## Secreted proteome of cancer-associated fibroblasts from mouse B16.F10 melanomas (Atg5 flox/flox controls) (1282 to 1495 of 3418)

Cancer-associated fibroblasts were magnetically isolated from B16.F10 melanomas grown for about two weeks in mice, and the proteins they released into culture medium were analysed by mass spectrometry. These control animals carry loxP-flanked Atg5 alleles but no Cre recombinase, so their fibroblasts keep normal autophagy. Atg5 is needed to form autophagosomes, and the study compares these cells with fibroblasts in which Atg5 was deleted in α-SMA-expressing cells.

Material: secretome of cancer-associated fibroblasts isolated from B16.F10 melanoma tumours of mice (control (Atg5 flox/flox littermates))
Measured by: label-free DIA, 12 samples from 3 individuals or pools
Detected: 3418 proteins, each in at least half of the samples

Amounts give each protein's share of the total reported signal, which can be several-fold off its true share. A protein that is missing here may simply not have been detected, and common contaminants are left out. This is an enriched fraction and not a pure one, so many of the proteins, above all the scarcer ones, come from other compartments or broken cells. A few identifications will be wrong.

Protein LYRIC (Mtdh): 85 ppm, known location: endoplasmic reticulum and nucleus; Phosphatidylinositol transfer protein beta isoform (Pitpnb): 85 ppm, known location: Golgi and endoplasmic reticulum; Single-stranded DNA-binding protein, mitochondrial (Ssbp1): 85 ppm, known location: mitochondrion; Coatomer subunit gamma-2 (Copg2): 85 ppm, known location: cytoplasm and cytosol; N(G),N(G)-dimethylarginine dimethylaminohydrolase 1 (Ddah1): 85 ppm; Tubulin beta-3 chain (Tubb3): 85 ppm, known location: cytoplasm and cytoskeleton; Complement C4-B (C4b): 85 ppm, known location: secreted and cell surface; Disintegrin and metalloproteinase domain-containing protein 23 (Adam23): 85 ppm, known location: cell membrane and secreted; Ras-related protein Rab-33B (Rab33b): 85 ppm, known location: Golgi and preautophagosomal structure membrane; Receptor-type tyrosine-protein phosphatase kappa (Ptprk): 85 ppm, known location: membrane; Vacuolar protein-sorting-associated protein 25 (Vps25): 84 ppm, known location: cytoplasm and endosome membrane; Quinone oxidoreductase (Cryz): 84 ppm, known location: cytoplasm; Eukaryotic translation initiation factor 5B (Eif5b): 84 ppm, known location: cytoplasm; Nucleolar protein 56 (Nop56): 84 ppm, known location: nucleus and nucleolus; Alpha-1,6-mannosyl-glycoprotein 2-beta-N-acetylglucosaminyltransferase (Mgat2): 84 ppm, known location: Golgi; Tubulin--tyrosine ligase-like protein 12 (Ttll12): 84 ppm, known location: cytoplasm and midbody; ATP-binding cassette sub-family E member 1 (Abce1): 84 ppm, known location: cytoplasm and mitochondrion; AMP deaminase 2 (Ampd2): 84 ppm; DIS3-like exonuclease 2 (Dis3l2): 84 ppm, known location: cytoplasm and p-body; Eukaryotic translation initiation factor 4 gamma 2 (Eif4g2): 84 ppm; Pre-mRNA-processing-splicing factor 8 (Prpf8): 84 ppm, known location: nucleus; RNA-binding protein Raly (Raly): 84 ppm, known location: nucleus; PDZ and LIM domain protein 1 (Pdlim1): 84 ppm, known location: cytoplasm and cytoskeleton; Matrilin-2 (Matn2): 84 ppm, known location: secreted; Ubiquitin-fold modifier-conjugating enzyme 1 (Ufc1): 84 ppm; Catechol O-methyltransferase (Comt): 84 ppm, known location: cytoplasm and cell membrane; Latexin (Lxn): 83 ppm, known location: cytoplasm; Glycogen phosphorylase, muscle form (Pygm): 83 ppm.
Polypeptide N-acetylgalactosaminyltransferase 2 (Galnt2): 83 ppm, known location: Golgi and secreted; GTPase NRas (Nras/Kras/Hras): 83 ppm, known location: cell membrane and Golgi; Annexin A6 (Anxa6): 83 ppm, known location: cytoplasm and melanosome; Proteasome activator complex subunit 3 (Psme3): 83 ppm, known location: nucleus and cytoplasm; Tectonin beta-propeller repeat-containing protein 1 (Tecpr1): 83 ppm, known location: cytoplasmic vesicle and autophagosome membrane; Dihydropyrimidinase-related protein 1 (Crmp1): 83 ppm, known location: cytoplasm and cytoskeleton; Mannose-1-phosphate guanylyltransferase catalytic subunit beta (Gmppb): 83 ppm, known location: cytoplasm; Toll-interacting protein (Tollip): 83 ppm, known location: cytoplasm and endosome; Lysosomal acid glucosylceramidase (Gba1): 83 ppm, known location: lysosome; Tyrosine-protein phosphatase non-receptor type 11 (Ptpn11): 83 ppm, known location: cytoplasm; Protein DEK (Dek): 82 ppm, known location: nucleus; Methylmalonyl-CoA mutase, mitochondrial (Mmut): 82 ppm, known location: mitochondrion and cytoplasm; Semaphorin-6D (Sema6d): 82 ppm, known location: cell membrane; Lysophosphatidic acid phosphatase type 6 (Acp6): 82 ppm, known location: mitochondrion; Hypoxanthine-guanine phosphoribosyltransferase (Hprt1): 82 ppm, known location: cytoplasm; Aflatoxin B1 aldehyde reductase member 2 (Akr7a2): 82 ppm, known location: mitochondrion and Golgi; AP-3 complex subunit delta-1 (Ap3d1): 82 ppm, known location: cytoplasm and Golgi; Solute carrier family 12 member 7 (Slc12a7): 81 ppm, known location: cell membrane; Rho-related GTP-binding protein RhoG (Rhog): 81 ppm, known location: cell membrane; Protein transport protein Sec31A (Sec31a): 81 ppm, known location: cytoplasm and cytoplasmic vesicle; Exportin-4 (Xpo4): 81 ppm, known location: cytoplasm and nucleus; Eukaryotic translation initiation factor 1A, X-chromosomal (Eif1ax): 81 ppm, known location: cytoplasm; Retinoic acid early-inducible protein 1-delta (Raet1d): 81 ppm, known location: cell membrane; Switch-associated protein 70 (Swap70): 81 ppm, known location: cytoplasm and cell membrane; General vesicular transport factor p115 (Uso1): 81 ppm, known location: cytoplasm and cytosol; Protein O-GlcNAcase (Oga): 81 ppm, known location: cytoplasm and nucleus; Transcriptional activator protein Pur-alpha (Pura): 80 ppm, known location: nucleus; THUMP domain-containing protein 1 (Thumpd1): 80 ppm.
Importin subunit alpha-1 (Kpna2): 80 ppm, known location: cytoplasm and nucleus; Malignant T-cell-amplified sequence 1 (Mcts1): 80 ppm, known location: cytoplasm; Death-associated protein 1 (Dap): 80 ppm; Beta-1,4-galactosyltransferase 1 (B4galt1): 80 ppm, known location: Golgi and cell membrane; ATP-dependent 6-phosphofructokinase, muscle type (Pfkm): 80 ppm, known location: cytoplasm and cell projection; Translation initiation factor eIF2B subunit delta (Eif2b4): 79 ppm, known location: cytoplasm and cytosol; V-type proton ATPase subunit D (Atp6v1d): 79 ppm, known location: membrane and cytoplasmic vesicle; Ribosome-binding protein 1 (Rrbp1): 79 ppm, known location: endoplasmic reticulum; Nucleosome assembly protein 1-like 4 (Nap1l4): 79 ppm, known location: nucleus and cytoplasm; Ragulator complex protein LAMTOR1 (Lamtor1): 79 ppm, known location: lysosome and late endosome membrane; Alpha-L-iduronidase (Idua): 79 ppm, known location: lysosome; EH domain-containing protein 4 (Ehd4): 79 ppm, known location: early endosome membrane and recycling endosome membrane; Ras-related protein Rab-14 (Rab14): 79 ppm, known location: recycling endosome and early endosome membrane; Protein argonaute-2 (Ago2): 79 ppm, known location: cytoplasm and p-body; Uroporphyrinogen decarboxylase (Urod): 79 ppm, known location: cytoplasm and cytosol; Methionine aminopeptidase 2 (Metap2): 79 ppm, known location: cytoplasm; Roundabout homolog 1 (Robo1): 79 ppm, known location: cell membrane and cell projection; Heterogeneous nuclear ribonucleoprotein D-like (Hnrnpdl): 79 ppm, known location: nucleus and cytoplasm; Protein phosphatase 1 regulatory subunit 7 (Ppp1r7): 79 ppm, known location: nucleus; 182 kDa tankyrase-1-binding protein (Tnks1bp1): 78 ppm, known location: nucleus and cytoplasm; Syndecan-4 (Sdc4): 78 ppm, known location: membrane and secreted; Large proline-rich protein BAG6 (Bag6): 78 ppm, known location: cytoplasm and cytosol; Serine/threonine-protein phosphatase 2A 56 kDa regulatory subunit (Ppp2r5d): 78 ppm; Cleavage and polyadenylation specificity factor subunit 6 (Cpsf6): 78 ppm, known location: nucleus and nucleoplasm; Protein O-mannose kinase (Pomk): 78 ppm, known location: endoplasmic reticulum; Putative helicase MOV-10 (Mov10): 78 ppm, known location: cytoplasm and p-body; Vacuolar protein sorting-associated protein 28 homolog (Vps28): 78 ppm, known location: cell membrane and late endosome membrane; Arginine and glutamate-rich protein 1 (Arglu1): 78 ppm, known location: nucleus and chromosome.
Hyaluronidase-1 (Hyal1): 78 ppm, known location: secreted and lysosome; Rho-associated protein kinase 2 (Rock2): 78 ppm, known location: cytoplasm and cell membrane; Protein transport protein Sec16A (Sec16a): 78 ppm, known location: endoplasmic reticulum and Golgi; H/ACA ribonucleoprotein complex subunit DKC1 (Dkc1): 77 ppm, known location: nucleus and nucleolus; SAFB-like transcription modulator (Sltm): 77 ppm, known location: nucleus; Tubulin-specific chaperone C (Tbcc): 77 ppm, known location: cytoplasm; Delta-aminolevulinic acid dehydratase (Alad): 77 ppm, known location: cytoplasm and cytosol; Myc box-dependent-interacting protein 1 (Bin1): 77 ppm, known location: nucleus and cytoplasm; Lys-63-specific deubiquitinase BRCC36 (Brcc3): 77 ppm, known location: nucleus and cytoplasm; Uridine diphosphate glucose pyrophosphatase NUDT14 (Nudt14): 77 ppm, known location: cytoplasm; Pre-mRNA-processing factor 40 homolog A (Prpf40a): 77 ppm, known location: nucleus; Coiled-coil and C2 domain-containing protein 1B (Cc2d1b): 77 ppm, known location: nucleus; Lysozyme C-1 (Lyz1): 76 ppm, known location: secreted; RAB7A-interacting MON1-CCZ1 complex subunit 1 (Rimoc1): 76 ppm, known location: cytoplasm and cytosol; Metalloproteinase inhibitor 1 (Timp1): 76 ppm, known location: secreted; Eukaryotic translation initiation factor 4E-binding protein 1 (Eif4ebp1): 76 ppm, known location: cytoplasm and nucleus; Ribosyldihydronicotinamide dehydrogenase [quinone] (Nqo2): 76 ppm, known location: cytoplasm; Ubiquitin domain-containing protein UBFD1 (Ubfd1): 76 ppm; Vacuolar protein sorting-associated protein VTA1 homolog (Vta1): 76 ppm, known location: cytoplasm and endosome membrane; GDP-mannose 4,6 dehydratase (Gmds): 76 ppm; Flap endonuclease 1 (Fen1): 76 ppm, known location: nucleus and nucleolus; ENSEMBL:ENSBTAP00000007350: 76 ppm; Ras-related protein Rab-38 (Rab38): 76 ppm, found in 9 of 12, known location: cell membrane and cytoplasmic vesicle; ATP-dependent DNA/RNA helicase DHX36 (Dhx36): 76 ppm, known location: nucleus and cytoplasm; Carbonic anhydrase 13 (Ca13): 75 ppm; Thyroid hormone receptor-associated protein 3 (Thrap3): 75 ppm, known location: nucleus and nucleoplasm; NEDD8-activating enzyme E1 catalytic subunit (Uba3): 75 ppm; Haloacid dehalogenase-like hydrolase domain-containing protein 2 (Hdhd2): 75 ppm.
COP9 signalosome complex subunit 6 (Cops6): 75 ppm, known location: cytoplasm and nucleus; Acyl-coenzyme A thioesterase 2, mitochondrial (Acot2): 75 ppm, known location: mitochondrion; Rab3 GTPase-activating protein non-catalytic subunit (Rab3gap2): 75 ppm, known location: cytoplasm and endoplasmic reticulum; Ran-binding protein 3 (Ranbp3): 74 ppm, known location: cytoplasm and nucleus; Huntingtin-interacting protein K (Hypk): 74 ppm, known location: nucleus and cytoplasm; U2 snRNP-associated SURP motif-containing protein (U2surp): 74 ppm, known location: nucleus; N-alpha-acetyltransferase 10 (Naa10): 74 ppm, known location: cytoplasm and nucleus; Nuclear pore complex protein Nup214 (Nup214): 74 ppm, known location: nucleus and nuclear pore complex; ATP-dependent (S)-NAD(P)H-hydrate dehydratase (Naxd): 74 ppm, known location: mitochondrion; NEDD8-activating enzyme E1 regulatory subunit (Nae1): 74 ppm, known location: cell membrane; CXXC motif containing zinc binding protein (Czib): 74 ppm; U6 snRNA-associated Sm-like protein LSm3 (Lsm3): 74 ppm, known location: nucleus; Integrin alpha-4 (Itga4): 74 ppm, known location: membrane; Four and a half LIM domains protein 3 (Fhl3): 73 ppm, known location: nucleus and cytoplasm; Endothelial differentiation-related factor 1 (Edf1): 73 ppm, known location: cytoplasm and nucleus; Phosphoenolpyruvate carboxykinase [GTP], mitochondrial (Pck2): 73 ppm, known location: mitochondrion; Dual specificity protein phosphatase 3 (Dusp3): 73 ppm, known location: nucleus and cytoplasm; Caspase-3 (Casp3): 73 ppm, known location: cytoplasm; Guanine nucleotide-binding protein G(s) subunit alpha isoforms XLas (Gnas): 73 ppm, known location: cell membrane and apical cell membrane; Phosducin-like protein 3 (Pdcl3): 73 ppm, known location: cytoplasm and perinuclear region; Proteasome inhibitor PI31 subunit (Psmf1): 72 ppm, known location: cytoplasm and endoplasmic reticulum; Ethylmalonyl-CoA decarboxylase (Echdc1): 72 ppm, known location: cytoplasm and cytosol; Synaptobrevin homolog YKT6 (Ykt6): 72 ppm, known location: cytoplasm and cytosol; Adenosine deaminase (Ada): 72 ppm, known location: cell membrane and cell junction; Phytanoyl-CoA dioxygenase domain-containing protein 1 (Phyhd1): 72 ppm; FAT atypical cadherin 1 (Fat1): 72 ppm; Cell adhesion molecule 4 (Cadm4): 72 ppm, known location: membrane; Amidophosphoribosyltransferase (Ppat): 72 ppm.
Vacuolar protein sorting-associated protein 4B (Vps4b): 72 ppm, known location: late endosome membrane; Twinfilin-2 (Twf2): 72 ppm, known location: cytoplasm and cytoskeleton; Glypican-6 (Gpc6): 72 ppm, known location: cell membrane and secreted; Histone acetyltransferase type B catalytic subunit (Hat1): 71 ppm, known location: nucleus and mitochondrion; Catenin alpha-1 (Ctnna1): 71 ppm, known location: cytoplasm and cytoskeleton; Chondroitin sulfate synthase 2 (Chpf): 71 ppm, known location: Golgi and cytoplasm; Casein kinase II subunit beta (Csnk2b): 71 ppm, known location: nucleus; tRNA (guanine(6)-N(2))-methyltransferase THUMP3 (Thumpd3): 71 ppm, known location: cytoplasm; Coatomer subunit zeta-1 (Copz1): 71 ppm, known location: cytoplasm and Golgi; Clusterin (Clu): 71 ppm, known location: secreted and nucleus; DNA (cytosine-5)-methyltransferase 1 (Dnmt1): 71 ppm, known location: nucleus and cytoplasm; Eukaryotic translation initiation factor 2B, subunit 3 (Eif2b3): 71 ppm; Uncharacterized protein FLJ45252 homolog (Q6PIU9): 70 ppm; Prostaglandin reductase 2 (Ptgr2): 70 ppm, known location: cytoplasm; DNA-directed RNA polymerase II subunit RPB1 (Polr2a): 70 ppm, known location: nucleus and cytoplasm; Pyridoxal phosphate homeostasis protein (Plpbp): 70 ppm; Electron transfer flavoprotein subunit alpha, mitochondrial (Etfa): 70 ppm, known location: mitochondrion; Protein phosphatase 1F (Ppm1f): 70 ppm; Unconventional myosin-Va (Myo5a): 70 ppm; Protein phosphatase methylesterase 1 (Ppme1): 70 ppm; Gephyrin (Gphn): 70 ppm, known location: postsynaptic cell membrane and cell membrane; Transcriptional regulator ATRX (Atrx): 70 ppm, known location: nucleus and chromosome; Catenin delta-1 (Ctnnd1): 70 ppm, known location: cell junction and adherens junction; Charged multivesicular body protein 5 (Chmp5): 70 ppm, known location: cytoplasm and cytosol; Cell division cycle-associated protein 3 (Cdca3): 70 ppm, known location: cytoplasm and cytosol; Splicing factor 3A subunit 3 (Sf3a3): 70 ppm, known location: nucleus; Large ribosomal subunit protein bL12m (Mrpl12): 70 ppm, known location: mitochondrion; Peptidyl-prolyl cis-trans isomerase FKBP10 (Fkbp10): 69 ppm, found in 11 of 12, known location: endoplasmic reticulum.
Enolase-phosphatase E1 (Enoph1): 69 ppm, known location: cytoplasm and nucleus; Protein regulator of cytokinesis 1 (Prc1): 69 ppm, found in 10 of 12, known location: nucleus and cytoplasm; Anamorsin (Ciapin1): 69 ppm, known location: cytoplasm and nucleus; Ubiquitin carboxyl-terminal hydrolase 9X (Usp9x): 69 ppm, known location: cytoplasm and cytosol; Complement C1r subcomponent-like protein (C1rl): 69 ppm, known location: secreted; CD2-associated protein (Cd2ap): 69 ppm, known location: cytoplasm and cytoskeleton; Protein-lysine N-trimethyltransferase SMYD5 (Smyd5): 69 ppm, known location: cytoplasm; Protein phosphatase 3 catalytic subunit alpha (Ppp3ca): 69 ppm, known location: cytoplasm and cell membrane; Myosin-10 (Myh10/Myh9): 69 ppm, known location: cell projection and lamellipodium; Phosphatidylinositol 3-kinase regulatory subunit alpha (Pik3r1): 69 ppm; Charged multivesicular body protein 3 (Chmp3): 68 ppm, known location: cytoplasm and cytosol; DNA-directed RNA polymerases I, II, and III subunit RPABC1 (Polr2e): 68 ppm, known location: nucleus and nucleolus; Sorbin and SH3 domain-containing protein 1 (Sorbs1): 68 ppm, known location: cell junction and adherens junction; Afadin (Afdn): 68 ppm, known location: cell junction and adherens junction; Branched-chain-amino-acid aminotransferase, mitochondrial (Bcat2): 68 ppm, known location: mitochondrion; Protein Niban 1 (Niban1): 68 ppm, known location: cytoplasm and membrane; Cation-dependent mannose-6-phosphate receptor (M6pr): 68 ppm, known location: lysosome; Nuclear protein localization protein 4 homolog (Nploc4): 68 ppm, known location: cytoplasm and cytosol; Coiled-coil domain-containing protein 124 (Ccdc124): 68 ppm, known location: cytoplasm and cytoskeleton; E3 ubiquitin-protein ligase UBR1 (Ubr1): 68 ppm, known location: cytoplasm and cytosol; Translin-associated protein X (Tsnax): 67 ppm, known location: cytoplasm and perinuclear region; U5 small nuclear ribonucleoprotein 40 kDa protein (Snrnp40): 67 ppm, known location: nucleus; BRISC and BRCA1-A complex member 2 (Babam2): 67 ppm, known location: cytoplasm and nucleus; Guanine nucleotide-binding protein G(I)/G(S)/G(T) subunit beta-1 (Gnb1): 67 ppm; Phenylalanine--tRNA ligase alpha subunit (Farsa): 67 ppm, known location: cytoplasm; Elongator complex protein 3 (Elp3): 67 ppm, known location: cytoplasm and nucleus; Ras-related protein Rab-1A (Rab1a): 67 ppm, known location: Golgi and endoplasmic reticulum; 5'(3')-deoxyribonucleotidase, cytosolic type (Nt5c): 67 ppm, known location: cytoplasm.
Proliferation marker protein Ki-67 (Mki67): 67 ppm, known location: chromosome and nucleus; Target of Myb1 membrane trafficking protein (Tom1): 66 ppm, known location: cytoplasm and endosome membrane; Glutaredoxin-related protein 5, mitochondrial (Glrx5): 66 ppm, known location: mitochondrion; U6 snRNA-associated Sm-like protein LSm4 (Lsm4): 66 ppm, known location: nucleus; ATP synthase F(1) complex subunit delta, mitochondrial (Atp5f1d): 66 ppm, known location: mitochondrion; Microtubule-actin cross-linking factor 1, isoforms 1/2/3/4 (Macf1): 66 ppm, known location: cytoplasm and cytoskeleton; Actin nucleation-promoting factor WASL (Wasl): 66 ppm, known location: cytoplasm and cytoskeleton; Guanine nucleotide-binding protein subunit beta-4 (Gnb4/Gnb1/Gnb2): 66 ppm; Peroxisomal carnitine O-octanoyltransferase (Crot): 66 ppm, known location: peroxisome; ATP synthase peripheral stalk subunit F6, mitochondrial (Atp5pf): 66 ppm, found in 11 of 12, known location: mitochondrion; Cyclin-dependent kinase 2 (Cdk2): 66 ppm, known location: cytoplasm and cytoskeleton; Cullin-associated NEDD8-dissociated protein 2 (Cand2): 66 ppm, known location: nucleus; 116 kDa U5 small nuclear ribonucleoprotein component (Eftud2): 66 ppm, known location: nucleus; Progranulin (Grn): 66 ppm, known location: secreted and lysosome; Glutamine--fructose-6-phosphate aminotransferase [isomerizing] 1 (Gfpt1): 66 ppm; Mannose-6-phosphate isomerase (Mpi): 65 ppm, known location: cytoplasm; Sulfhydryl oxidase 2 (Qsox2): 65 ppm, known location: membrane; Serine/threonine-protein phosphatase 2A catalytic subunit alpha isoform (Ppp2ca): 65 ppm, known location: cytoplasm and nucleus.